**Synaptotagmin (SYT2), Sus scrofa**

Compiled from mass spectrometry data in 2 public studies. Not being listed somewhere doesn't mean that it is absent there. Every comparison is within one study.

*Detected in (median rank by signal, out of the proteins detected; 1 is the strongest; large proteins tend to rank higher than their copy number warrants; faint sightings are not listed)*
cerebral cortex — #1400 of 4600 (1 study)
caudate nucleus — #2300 of 5100 (1 study)
granulosa cells — #2600 of 4300 (1 study)